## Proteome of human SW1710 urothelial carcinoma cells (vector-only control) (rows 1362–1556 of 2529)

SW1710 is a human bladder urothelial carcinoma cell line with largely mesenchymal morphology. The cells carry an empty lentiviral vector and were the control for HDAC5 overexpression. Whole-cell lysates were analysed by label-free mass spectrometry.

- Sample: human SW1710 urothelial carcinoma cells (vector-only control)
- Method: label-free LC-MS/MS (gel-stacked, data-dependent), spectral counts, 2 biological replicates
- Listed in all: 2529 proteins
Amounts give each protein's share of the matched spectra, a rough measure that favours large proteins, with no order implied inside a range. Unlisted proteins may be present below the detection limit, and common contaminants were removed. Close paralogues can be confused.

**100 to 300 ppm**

| Symbol | Description |
| --- | --- |
| AARS2 | Alanine--tRNA ligase, mitochondrial |
| AATF | Protein AATF |
| ACADS | Short-chain specific acyl-CoA dehydrogenase, mitochondrial |
| ACOT1 | Acyl-coenzyme A thioesterase 1 |
| ADAM10 | Disintegrin and metalloproteinase domain-containing protein 10 |
| ALG1 | Chitobiosyldiphosphodolichol beta-mannosyltransferase |
| ANKFY1 | Rabankyrin-5 |
| ANP32A | Acidic leucine-rich nuclear phosphoprotein 32 family member A |
| ANXA11 | Annexin A11 |
| ANXA3 | Annexin A3 |
| APOBEC3C | DNA dC->dU-editing enzyme APOBEC-3C |
| APOO | MICOS complex subunit MIC26 |
| ARFGAP2 | ADP-ribosylation factor GTPase-activating protein 2 |
| ARHGDIA | Rho GDP-dissociation inhibitor 1 |
| ARL1 | ADP-ribosylation factor-like protein 1 |
| ASH2L | Set1/Ash2 histone methyltransferase complex subunit ASH2 |
| ATP1B1 | Sodium/potassium-transporting ATPase subunit beta-1 |
| BCKDHA | 2-oxoisovalerate dehydrogenase subunit alpha, mitochondrial |
| BCS1L | Mitochondrial chaperone BCS1 |
| BRCC3 | Lys-63-specific deubiquitinase BRCC36 |
| BROX | BRO1 domain-containing protein BROX |
| BZW2 | eIF5-mimic protein 1 |
| CALM1 | Calmodulin-1 |
| CAT | Catalase |
| CBX5 | Chromobox protein homolog 5 |
| CIAO1 | Probable cytosolic iron-sulfur protein assembly protein CIAO1 |
| CLASP1 | CLIP-associating protein 1 |
| CLPB | Mitochondrial disaggregase |
| CLUH | Clustered mitochondria protein homolog |
| CNN3 | Calponin-3 |
| CNPY2 | Protein canopy homolog 2 |
| COTL1 | Coactosin-like protein |
| COX6B1 | Cytochrome c oxidase subunit 6B1 |
| CPPED1 | Serine/threonine-protein phosphatase CPPED1 |
| CPSF7 | Cleavage and polyadenylation specificity factor subunit 7 |
| CSRP1 | Cysteine and glycine-rich protein 1 |
| CSTF3 | Cleavage stimulation factor subunit 3 |
| CTSA | Lysosomal protective protein |
| CTSZ | Cathepsin Z |
| CUX1 | Homeobox protein cut-like 1 |
| CXADR | Coxsackievirus and adenovirus receptor |
| DCBLD2 | Discoidin, CUB and LCCL domain-containing protein 2 |
| DCTN4 | Dynactin subunit 4 |
| DDX39A | ATP-dependent RNA helicase DDX39A |
| DHX30 | ATP-dependent RNA helicase DHX30 |
| DPF2 | Zinc finger protein ubi-d4 |
| DPP7 | Dipeptidyl peptidase 2 |
| EEF1E1 | Eukaryotic translation elongation factor 1 epsilon-1 |
| EHBP1L1 | EH domain-binding protein 1-like protein 1 |
| ENAH | Protein enabled homolog |
| ERAP1 | Endoplasmic reticulum aminopeptidase 1 |
| FAM83H | Protein FAM83H |
| FNTA | Protein farnesyltransferase/geranylgeranyltransferase type-1 subunit alpha |
| GAR1 | H/ACA ribonucleoprotein complex subunit 1 |
| GBE1 | 1,4-alpha-glucan-branching enzyme |
| GFUS | GDP-L-fucose synthase |
| GNPDA1 | Glucosamine-6-phosphate deaminase 1 |
| GOLGA2 | Golgin subfamily A member 2 |
| GPAA1 | GPI-anchor transamidase component GPAA1 |
| GRPEL1 | GrpE protein homolog 1, mitochondrial |
| GRWD1 | Glutamate-rich WD repeat-containing protein 1 |
| GSTK1 | Glutathione S-transferase kappa 1 |
| GTF3C2 | General transcription factor 3C polypeptide 2 |
| GYS1 | Glycogen [starch] synthase, muscle |
| HARS1 | Histidine--tRNA ligase, cytoplasmic |
| HBS1L | HBS1-like protein |
| HEXA | Beta-hexosaminidase subunit alpha |
| HLA-A | HLA class I histocompatibility antigen, A alpha chain |
| HOOK1 | Protein Hook homolog 1 |
| HP1BP3 | Heterochromatin protein 1-binding protein 3 |
| HPS6 | BLOC-2 complex member HPS6 |
| INTS7 | Integrator complex subunit 7 |
| ISCU | Iron-sulfur cluster assembly enzyme ISCU |
| KPNA2 | Importin subunit alpha-1 |
| LIPA | Lysosomal acid lipase/cholesteryl ester hydrolase |
| LRRFIP1 | Leucine-rich repeat flightless-interacting protein 1 |
| MACROD1 | ADP-ribose glycohydrolase MACROD1 |
| MANF | Mesencephalic astrocyte-derived neurotrophic factor |
| MARS2 | Methionine--tRNA ligase, mitochondrial |
| MAVS | Mitochondrial antiviral-signaling protein |
| MBNL1 | Muscleblind-like protein 1 |
| MDC1 | Mediator of DNA damage checkpoint protein 1 |
| MRPL1 | Large ribosomal subunit protein uL1m |
| MRPL45 | Large ribosomal subunit protein mL45 |
| MRPL47 | Large ribosomal subunit protein uL29m |
| MRPS22 | Small ribosomal subunit protein mS22 |
| MRPS30 | Large ribosomal subunit protein mL65 |
| MYG1 | MYG1 exonuclease |
| NAPA | Alpha-soluble NSF attachment protein |
| NCSTN | Nicastrin |
| NDUFA10 | NADH dehydrogenase [ubiquinone] 1 alpha subcomplex subunit 10, mitochondrial |
| NDUFA13 | NADH dehydrogenase [ubiquinone] 1 alpha subcomplex subunit 13 |
| NDUFB10 | NADH dehydrogenase [ubiquinone] 1 beta subcomplex subunit 10 |
| NEU1 | Sialidase-1 |
| NHERF1 | Na(+)/H(+) exchange regulatory cofactor NHE-RF1 |
| NOA1 | Nitric oxide-associated protein 1 |
| NOL10 | Nucleolar protein 10 |
| NOL11 | Nucleolar protein 11 |
| NOL6 | Nucleolar protein 6 |
| NPM3 | Nucleoplasmin-3 |
| NQO1 | NAD(P)H dehydrogenase [quinone] 1 |
| NTPCR | Cancer-related nucleoside-triphosphatase |
| NUP54 | Nucleoporin p54 |
| NUP85 | Nuclear pore complex protein Nup85 |
| OCIAD1 | OCIA domain-containing protein 1 |
| OLA1 | Obg-like ATPase 1 |
| OSBPL9 | Oxysterol-binding protein-related protein 9 |
| PALLD | Palladin |
| PARN | Poly(A)-specific ribonuclease PARN |
| PATJ | InaD-like protein |
| PBXIP1 | Pre-B-cell leukemia transcription factor-interacting protein 1 |
| PDCD6 | Programmed cell death protein 6 |
| PDXK | Pyridoxal kinase |
| PIK3C2A | Phosphatidylinositol 4-phosphate 3-kinase C2 domain-containing subunit alpha |
| PIK3R4 | Phosphoinositide 3-kinase regulatory subunit 4 |
| PKP3 | Plakophilin-3 |
| PLEKHA5 | Pleckstrin homology domain-containing family A member 5 |
| POLR1C | DNA-directed RNA polymerases I and III subunit RPAC1 |
| POLR2H | DNA-directed RNA polymerases I, II, and III subunit RPABC3 |
| PPFIA1 | Liprin-alpha-1 |
| PPP2CB | Serine/threonine-protein phosphatase 2A catalytic subunit beta isoform |
| PRCP | Lysosomal Pro-X carboxypeptidase |
| PRKCI | Protein kinase C iota type |
| PRORP | Mitochondrial ribonuclease P catalytic subunit |
| PRPF31 | U4/U6 small nuclear ribonucleoprotein Prp31 |
| PSMB5 | Proteasome subunit beta type-5 |
| PSMB6 | Proteasome subunit beta type-6 |
| PSMG1 | Proteasome assembly chaperone 1 |
| PTPRK | Receptor-type tyrosine-protein phosphatase kappa |
| QDPR | Dihydropteridine reductase |
| RAB18 | Ras-related protein Rab-18 |
| RAB35 | Ras-related protein Rab-35 |
| RABL6 | Rab-like protein 6 |
| RBM10 | RNA-binding protein 10 |
| RELN | Reelin |
| RER1 | Protein RER1 |
| RPL11 | Large ribosomal subunit protein uL5 |
| RPL18 | Large ribosomal subunit protein eL18 |
| RPL27 | Large ribosomal subunit protein eL27 |
| RPL35A | Large ribosomal subunit protein eL33 |
| RPL38 | Large ribosomal subunit protein eL38 |
| RPL8 | Large ribosomal subunit protein uL2 |
| RPS14 | Small ribosomal subunit protein uS11 |
| RPS23 | Small ribosomal subunit protein uS12 |
| RPS25 | Small ribosomal subunit protein eS25 |
| RTN3 | Reticulon-3 |
| RTN4IP1 | NAD(P)H oxidoreductase RTN4IP1, mitochondrial |
| S100A10 | Protein S100-A10 |
| SAMM50 | Sorting and assembly machinery component 50 homolog |
| SAR1A | Small COPII coat GTPase SAR1A |
| SARS1 | Serine--tRNA ligase, cytoplasmic |
| SDHB | Succinate dehydrogenase [ubiquinone] iron-sulfur subunit, mitochondrial |
| SEC23B | Protein transport protein Sec23B |
| SF1 | Splicing factor 1 |
| SF3A2 | Splicing factor 3A subunit 2 |
| SGTA | Small glutamine-rich tetratricopeptide repeat-containing protein alpha |
| SLC16A1 | Monocarboxylate transporter 1 |
| SLC25A22 | Mitochondrial glutamate carrier 1 |
| SLC25A6 | ADP/ATP translocase 3 |
| SLC30A7 | Zinc transporter 7 |
| SMAD3 | Mothers against decapentaplegic homolog 3 |
| SMARCC2 | SWI/SNF complex subunit SMARCC2 |
| SNRNP40 | U5 small nuclear ribonucleoprotein 40 kDa protein |
| SNX3 | Sorting nexin-3 |
| SORD | Sorbitol dehydrogenase |
| SP100 | Nuclear autoantigen Sp-100 |
| SPCS3 | Signal peptidase complex subunit 3 |
| SPNS1 | Protein spinster homolog 1 |
| SRRM1 | Serine/arginine repetitive matrix protein 1 |
| STMN1 | Stathmin |
| STX7 | Syntaxin-7 |
| TBK1 | Serine/threonine-protein kinase TBK1 |
| TEX10 | Testis-expressed protein 10 |
| THOC1 | THO complex subunit 1 |
| TIAL1 | Nucleolysin TIAR |
| TLN2 | Talin-2 |
| TMEM97 | Sigma intracellular receptor 2 |
| TOE1 | Target of EGR1 protein 1 |
| TRIO | Triple functional domain protein |
| TRMT10C | tRNA methyltransferase 10 homolog C |
| TRMT1L | tRNA (guanine(27)-N(2))-dimethyltransferase |
| TSFM | Elongation factor Ts, mitochondrial |
| UBE2N | Ubiquitin-conjugating enzyme E2 N |
| UBXN1 | UBX domain-containing protein 1 |
| UMPS | Uridine 5'-monophosphate synthase |
| UPF2 | Regulator of nonsense transcripts 2 |
| USP39 | Ubiquitin carboxyl-terminal hydrolase 39 |
| UTP3 | Something about silencing protein 10 |
| VKORC1L1 | Vitamin K epoxide reductase complex subunit 1-like protein 1 |
| VPS18 | Vacuolar protein sorting-associated protein 18 homolog |
| VPS33A | Vacuolar protein sorting-associated protein 33A |
| VPS51 | Vacuolar protein sorting-associated protein 51 homolog |
| WDR43 | WD repeat-containing protein 43 |
| XPOT | Exportin-T |
| ZFPL1 | Zinc finger protein-like 1 |